PSME3 – Proteasome activator complex subunit 3, Homo sapiens [P61289] (entries 1 to 252 of 1009)

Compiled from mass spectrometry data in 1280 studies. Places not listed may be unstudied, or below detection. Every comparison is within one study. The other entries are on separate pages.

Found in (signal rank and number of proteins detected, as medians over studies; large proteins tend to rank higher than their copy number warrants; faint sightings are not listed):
• Flp-In 293 cells; rank 260 of 7700 (1 study)
• A375R cells; rank 250 of 5600 (1 study)
• EGI-1 cells; rank 260 of 5800 (1 study)
• 1321N1 cells; rank 370 of 11000 (1 study)
• QBI-293 cells; rank 300 of 7000 (1 study)
• MDA-MB-231-LM2 cells; rank 290 of 5600 (1 study)
• HEK293A cells; rank 270 of 4400 (1 study)
• lymphoma cell lines; rank 400 of 9100 (1 study)
• IMR-90 cells; rank 360 of 7500 (1 study)
• SK-MEL-147 cells; rank 400 of 8000 (1 study)
• tumor pericytes; rank 340 of 5600 (1 study)
• HEK293 Flp-In cells; rank 420 of 8400 (1 study)
• pluripotent stem cells; rank 350 of 5600 (1 study)
• SK-MEL-2 cells; rank 380 of 6600 (1 study)
• JHOC-5 cells; rank 390 of 6900 (2 studies, 330 to 460)
• BLM cells; rank 440 of 7700 (1 study)
• colon cancer cells; rank 400 of 6100 (1 study)
• KYSE-270 cells; rank 480 of 8300 (1 study)
• OMM2.5 cells; rank 310 of 3400 (1 study)
• T-REx-293 cells; rank 460 of 7100 (2 studies, 400 to 510)
• IMR-32 cells; rank 310 of 3200 (1 study)
• SK-N-BE(2)-C cells; rank 380 of 4700 (1 study)
• T47D cells; rank 360 of 4300 (8 studies, middle half 290 to 470)
• HEK293T cells (Homo sapiens with Severe acute respiratory syndrome coronavirus 2); rank 410 of 5200 (1 study)
• limbal epithelial stem cells; rank 370 of 4100 (1 study)
• OECM-1 cells; rank 470 of 6700 (1 study)
• MEL202 R625G-DEG cells; rank 520 of 7900 (1 study)
• LP-1 cells; rank 540 of 8100 (1 study)
• OCI cells; rank 320 of 2900 (1 study)
• 1BR3-hTERT cells; rank 520 of 7400 (1 study)
• trophectoderm-like cells; rank 570 of 8600 (1 study)
• OPM-2 cells; rank 560 of 8100 (1 study)
• cultured cancer cells; rank 570 of 8300 (1 study)
• DU145 cells; rank 490 of 6200 (2 studies, 360 to 630)
• A549 cells (Homo sapiens with Simian adenovirus Y25 with Severe acute respiratory syndrome coronavirus 2); rank 500 of 6400 (1 study)
• A375 cells; rank 470 of 5600 (16 studies, middle half 360 to 540)
• HPNE cells; rank 450 of 4900 (1 study)
• MDA-MB-415 cells; rank 410 of 4000 (1 study)
• Ramos cells; rank 430 of 4500 (5 studies, 190 to 510)
• LS1034 cells; rank 570 of 7900 (1 study)
• A549 cells; rank 510 of 6200 (30 studies, middle half 440 to 760)
• A549 cells (Homo sapiens with Influenza A virus); rank 550 of 7100 (4 studies, 520 to 660)
• A549 cells (Homo sapiens with Human adenovirus C serotype 5); rank 490 of 5600 (1 study)
• HCT-15 cells; rank 500 of 5900 (2 studies, 470 to 540)
• prostate cancer cells; rank 600 of 8400 (2 studies, 520 to 680)
• Huh1 cells; rank 510 of 5900 (2 studies, 400 to 610)
• SUM159PT cells; rank 500 of 5600 (6 studies, 350 to 950)
• SU.86.86 cells; rank 600 of 7900 (1 study)
• SW480 cells; rank 540 of 6500 (9 studies, middle half 440 to 680)
• SKM-1 cells; rank 520 of 6000 (1 study)
• HT-29 cells; rank 570 of 7100 (6 studies, 430 to 2000)
• Merkel cell carcinoma xenograft tumor (Homo sapiens with Mus musculus); rank 700 of 11000 (1 study)
• ChiPS4 cells; rank 420 of 3900 (1 study)
• H460 cells; rank 470 of 4800 (2 studies, 400 to 550)
• SNU-387 cells; rank 540 of 6300 (2 studies, 310 to 780)
• NT2-D1 cells; rank 480 of 4800 (1 study)
• NCI-H1650 cells; rank 400 of 3300 (1 study)
• pancreatic cancer cells; rank 550 of 6300 (3 studies, 500 to 2000)
• OV81.2 cells; rank 600 of 7200 (1 study)
• HT-1080 cells; rank 500 of 5000 (5 studies, 450 to 1000)
• HCC1937 cells; rank 460 of 4100 (1 study)
• A1847 cells; rank 480 of 4400 (1 study)
• SNU-C5 cells (Homo sapiens with Escherichia coli); rank 690 of 9100 (1 study)
• SD-1 cells; rank 550 of 5700 (1 study)
• K562 cells; rank 560 of 5900 (23 studies, middle half 390 to 790)
• induced pluripotent stem cells; rank 610 of 7000 (20 studies, middle half 520 to 760)
• T24 cells; rank 550 of 5700 (3 studies, 490 to 610)
• stem cell-derived islets; rank 500 of 4700 (1 study)
• AC16 cells; rank 590 of 6500 (2 studies, 530 to 650)
• SNU-C5 cells; rank 660 of 8000 (1 study)
• MOLT-4 cells; rank 550 of 5600 (2 studies, 490 to 620)
• OE19 cells; rank 420 of 3200 (1 study)
• JJN-3 cells; rank 690 of 8400 (1 study)
• JSQ-3 cells; rank 430 of 3300 (1 study)
• A431 cells; rank 590 of 6200 (4 studies, 320 to 1200)
• AGS cells; rank 560 of 5300 (3 studies, 540 to 1000)
• Calu-3 cells; rank 660 of 7400 (2 studies, 580 to 740)
• MV4-11 cells; rank 610 of 6300 (6 studies, 430 to 930)
• KM12C cells; rank 640 of 6800 (1 study)
• BeWo b30 cells; rank 490 of 4000 (1 study)
• OE33 cells; rank 520 of 4600 (2 studies, 460 to 590)
• NT2 cells; rank 610 of 6100 (2 studies, 380 to 830)
• Jurkat cells; rank 600 of 5900 (18 studies, middle half 490 to 760)
• SQ20B cells; rank 440 of 3200 (1 study)
• LN-229 cells; rank 420 of 2900 (1 study)
• gastric tumor tissue; rank 300 of 1500 (1 study)
• iPS cells; rank 460 of 3400 (5 studies, 330 to 1000)
• VL-17A cells; rank 620 of 6100 (1 study)
• NCI-H292 cells; rank 360 of 2000 (1 study)
• LUHMES cells; rank 550 of 4700 (2 studies, 440 to 650)
• HEK293 cells; rank 590 of 5400 (53 studies, middle half 440 to 790)
• SW620 cells; rank 570 of 5000 (6 studies, 460 to 1300)
• UM-UC-3 cells; rank 520 of 4100 (2 studies, 510 to 520)
• PSN1 cells; rank 760 of 8900 (1 study)
• HEK293T cells; rank 570 of 4900 (49 studies, middle half 400 to 740)
• cancer cell lines; rank 670 of 6900 (2 studies, 350 to 1000)
• SK-MEL-239 cells; rank 550 of 4700 (1 study)
• RKO cells; rank 590 of 5200 (9 studies, middle half 480 to 820)
• DKFZ-BT40 cells; rank 610 of 5600 (1 study)
• A549-ACE2 cells (Homo sapiens with Severe acute respiratory syndrome-related coronavirus); rank 620 of 5700 (1 study)
• HUVEC-CS cells; rank 630 of 5900 (1 study)
• MelJuSo cells; rank 580 of 5000 (2 studies, 470 to 700)
• 293T cells (Homo sapiens with Severe acute respiratory syndrome coronavirus 2); rank 720 of 7600 (1 study)
• iPSC-derived midbrain progenitor cells; rank 680 of 6700 (1 study)
• KM12SM cells; rank 680 of 6700 (1 study)
• EBC-1 cells; rank 590 of 5000 (2 studies, 460 to 720)
• A549-ACE2 cells (Homo sapiens with Severe acute respiratory syndrome coronavirus 2); rank 630 of 5700 (3 studies, 320 to 800)
• SF188 cells; rank 450 of 2800 (1 study)
• SeAx cells; rank 500 of 3500 (1 study)
• A549-ACE2 cells; rank 640 of 5700 (3 studies, 340 to 730)
• LS180 cells; rank 890 of 11000 (1 study)
• WM239A cells; rank 730 of 7200 (1 study)
• dermal microvascular endothelial cells; rank 700 of 6700 (2 studies, 640 to 770)
• HEK293T cells (Homo sapiens with Human immunodeficiency virus 2); rank 250 of 820 (1 study)
• SK-N-BE(2) cells; rank 700 of 6600 (2 studies, 580 to 810)
• MD55A3 cells; rank 760 of 7700 (1 study)
• SIG-M5 cells; rank 660 of 5800 (1 study)
• SCC61 cells; rank 500 of 3300 (1 study)
• hTERT RPE-1 cells; rank 730 of 7100 (3 studies, 560 to 1900)
• NB1 cells; rank 800 of 8300 (2 studies, 520 to 1100)
• Calu-3 cells (Homo sapiens with Severe acute respiratory syndrome coronavirus 2); rank 760 of 7400 (4 studies, 580 to 1100)
• kidney tubular epithelial cells; rank 840 of 9200 (1 study)
• A549 cells (Homo sapiens with Severe acute respiratory syndrome coronavirus 2); rank 560 of 4100 (4 studies, 440 to 1200)
• NCI-H660 cells; rank 860 of 9500 (1 study)
• MOLM-13 cells; rank 620 of 4800 (4 studies, 430 to 1100)
• pericytes (Homo sapiens with Human immunodeficiency virus 1 with Severe acute respiratory syndrome coronavirus 2); rank 720 of 6500 (1 study)
• KBM-7 cells; rank 780 of 7500 (1 study)
• mammary epithelial and breast cancer cell lines; rank 590 of 4300 (1 study)
• SNU-423 cells; rank 730 of 6600 (1 study)
• SK-N-BE(2) cells (Homo sapiens with Human alphaherpesvirus 3); rank 680 of 5600 (1 study)
• PLB-985 cells; rank 700 of 5900 (1 study)
• Panc 10.05 cells; rank 670 of 5500 (1 study)
• HCC827 cells; rank 610 of 4500 (2 studies, 310 to 910)
• HMEC-1 cells; rank 530 of 3300 (1 study)
• HAP1 cells; rank 770 of 7000 (12 studies, middle half 590 to 960)
• UT-7 cells; rank 710 of 5900 (1 study)
• liver sinusoidal endothelial cells; rank 770 of 6800 (1 study)
• OVCAR-8 cells; rank 720 of 6000 (3 studies, 700 to 1200)
• U2OS cells; rank 660 of 5000 (19 studies, middle half 560 to 760)
• DAOY cells; rank 720 of 5900 (2 studies, 680 to 760)
• embryonic stem cells; rank 790 of 7100 (6 studies, 570 to 1400)
• EOL-1 cells; rank 720 of 5900 (1 study)
• HCT116 cells; rank 670 of 5100 (34 studies, middle half 550 to 890)
• HL-60 cells; rank 640 of 4600 (6 studies, 190 to 1500)
• NLF cells; rank 570 of 3600 (1 study)
• A2780 cells; rank 740 of 6100 (4 studies, 480 to 940)
• hematopoietic stem cells; rank 560 of 3500 (1 study)
• A549 cells (Homo sapiens with Influenza B virus); rank 700 of 5300 (1 study)
• OCI-AML2 cells; rank 690 of 5200 (2 studies, 410 to 970)
• HBEC3-KT cells; rank 650 of 4600 (1 study)
• HMy2.C1R cells; rank 840 of 7700 (1 study)
• BJ-5ta cells; rank 770 of 6400 (1 study)
• C1R cells; rank 460 of 2200 (1 study)
• RC-K8 cells; rank 860 of 7800 (1 study)
• pericytes (Homo sapiens with Severe acute respiratory syndrome coronavirus 2); rank 780 of 6500 (1 study)
• colorectal cancer organoids; rank 660 of 4600 (4 studies, 280 to 1000)
• Huh-7 Lunet cells; rank 500 of 2700 (1 study)
• MIA PaCa-2 cells; rank 700 of 5100 (13 studies, middle half 560 to 850)
• BT-20 cells; rank 760 of 6000 (2 studies, 410 to 1100)
• gastric cancer cell lines; rank 850 of 7500 (1 study)
• SH-SY5Y cells; rank 820 of 7100 (16 studies, middle half 560 to 1100)
• MM6 cells; rank 760 of 5900 (1 study)
• HK-2 cells (Homo sapiens with Severe acute respiratory syndrome coronavirus 2); rank 650 of 4300 (1 study)
• HEL92.1.7 cells; rank 750 of 5800 (1 study)
• BE(2)-C cells; rank 730 of 5400 (2 studies, 440 to 1000)
• MNT-1 cells; rank 750 of 5800 (2 studies, 690 to 820)
• low-density neutrophils; rank 560 of 3200 (1 study)
• LNCaP cells; rank 710 of 5000 (8 studies, middle half 350 to 810)
• QH cells; rank 600 of 3500 (1 study)
• SKOV3-IP1 cells; rank 800 of 6300 (1 study)
• OCI-AML3 cells; rank 660 of 4300 (3 studies, 630 to 740)
• BJ fibroblasts; rank 500 of 2500 (1 study)
• iPSC-derived cardiomyocyte differentiation culture; rank 670 of 4400 (1 study)
• 293T cells; rank 740 of 5400 (2 studies, 730 to 750)
• ovarian clear cell carcinoma cells; rank 800 of 6100 (1 study)
• HMC3 cells; rank 920 of 8100 (2 studies, 630 to 1200)
• MEG-01 cells; rank 870 of 7300 (2 studies, 390 to 1400)
• triple-negative breast cancer cells; rank 490 of 2300 (1 study)
• OSU-CLL cells; rank 300 of 840 (1 study)
• HFFF-TERT fibroblasts (Homo sapiens with human cytomegalovirus); rank 780 of 5800 (1 study)
• leukemic stem/progenitor cells; rank 920 of 7800 (1 study)
• H9 embryonic stem cells; rank 700 of 4600 (1 study)
• SK-MEL-28 cells; rank 870 of 7000 (2 studies, 640 to 1100)
• OMM2.3 cells; rank 600 of 3300 (1 study)
• LS174T cells; rank 720 of 4700 (2 studies, 690 to 760)
• Ewing sarcoma xenograft tumors (Homo sapiens with Mus musculus); rank 780 of 5600 (1 study)
• ES-2 cells; rank 730 of 4800 (1 study)
• N/TERT keratinocytes; rank 720 of 4700 (1 study)
• OVCAR-3 cells; rank 900 of 7300 (3 studies, 850 to 1900)
• cervical squamous cell carcinoma cells; rank 840 of 6300 (1 study)
• HPB-ALL cells; rank 600 of 3200 (1 study)
• CCRF-CEM cells; rank 640 of 3600 (1 study)
• KM12L4a cells; rank 790 of 5600 (1 study)
• skin organoid epidermis; rank 890 of 7100 (1 study)
• NALM-6 cells; rank 950 of 8100 (1 study)
• RERF-LC-KJ cells; rank 600 of 3300 (1 study)
• naive pluripotent stem cells; rank 690 of 4300 (1 study)
• GSC456 glioblastoma stem cells; rank 890 of 7000 (1 study)
• U937 cells; rank 780 of 5400 (6 studies, 530 to 960)
• T2 cells; rank 730 of 4700 (1 study)
• cholangiocytes; rank 920 of 7500 (1 study)
• WM-266-4 cells; rank 530 of 2500 (1 study)
• PEER cells; rank 620 of 3400 (1 study)
• bladder cancer cell lines; rank 750 of 4900 (1 study)
• MOLT-16 cells; rank 620 of 3400 (1 study)
• SUP-T1 cells; rank 560 of 2700 (2 studies, 550 to 570)
• MFM223 and MDA-MB-231 cells; rank 900 of 6900 (1 study)
• PL-21 cells; rank 820 of 5700 (1 study)
• 22Rv1 cells; rank 770 of 5100 (9 studies, middle half 390 to 830)
• HK-2 cells; rank 740 of 4600 (2 studies, 540 to 930)
• SK-N-SH cells (Homo sapiens with Severe acute respiratory syndrome coronavirus 2); rank 740 of 4600 (1 study)
• P12-ICHIKAWA cells; rank 630 of 3300 (1 study)
• cancer-associated fibroblasts; rank 890 of 6700 (2 studies, 860 to 920)
• H1299 cells; rank 930 of 7300 (3 studies, 900 to 1300)
• MCF7 and T47D cells; rank 940 of 7400 (1 study)
• MUTZ-3 cells; rank 710 of 4200 (1 study)
• RPMI-8226 cells; rank 760 of 4900 (3 studies, 470 to 790)
• C-28/I2 cells; rank 680 of 3800 (1 study)
• HEK293T cells (Homo sapiens with Human immunodeficiency virus 1); rank 310 of 800 (1 study)
• OCI-Ly1 cells; rank 980 of 7900 (1 study)
• intrahepatic cholangiocarcinoma cell lines; rank 570 of 2700 (1 study)
• MDA-MB-435 cells; rank 500 of 2000 (1 study)
• LPS141 cells; rank 910 of 6600 (1 study)
• stratum corneum; rank 660 of 3500 (1 study)
• SCC-25 cells; rank 640 of 3300 (1 study)
• Expi293F cells; rank 650 of 3400 (1 study)
• SET-2 cells; rank 860 of 5900 (1 study)
• RS4;11 cells; rank 860 of 5800 (1 study)
• U1 cells (Homo sapiens with Human immunodeficiency virus 1); rank 900 of 6400 (1 study)
• hTERT-BJ-5ta fibroblasts; rank 540 of 2300 (1 study)
• A431/CCKBR cells; rank 670 of 3500 (1 study)
• ACHN cells; rank 660 of 3400 (1 study)
• mobilized peripheral blood CD34+ cells; rank 1000 of 8300 (1 study)
• breast cell lines; rank 550 of 2300 (1 study)
• KG-1 cells; rank 880 of 6000 (1 study)
• BT-474 cells; rank 870 of 5800 (4 studies, 430 to 1000)
• LN-18 cells; rank 540 of 2300 (1 study)
• NB4 cells; rank 800 of 4900 (2 studies, 750 to 850)
• TIG-3 cells; rank 930 of 6700 (1 study)
• fibroblasts (Homo sapiens with Human betaherpesvirus 5); rank 950 of 6900 (1 study)
• Huh7 cells (Homo sapiens with Severe acute respiratory syndrome coronavirus 2); rank 880 of 5900 (2 studies, 580 to 1200)
• TEX cells; rank 940 of 6800 (1 study)
• DLD-1 cells; rank 750 of 4200 (8 studies, middle half 640 to 790)
• MCF10A cells; rank 770 of 4500 (10 studies, middle half 630 to 1100)
• JeKo-1 cells; rank 860 of 5500 (1 study)
• trophoblast stem cells; rank 830 of 5200 (2 studies, 820 to 840)
• MDA-MB-436 cells; rank 470 of 1600 (1 study)
• BEAS-2B cells; rank 830 of 5100 (2 studies, 330 to 1300)
• LOUCY cells; rank 700 of 3600 (1 study)
• SCaBER cells; rank 850 of 5400 (1 study)
• RD cells; rank 1000 of 7700 (2 studies, 620 to 1400)
• GP2d cells; rank 920 of 6200 (1 study)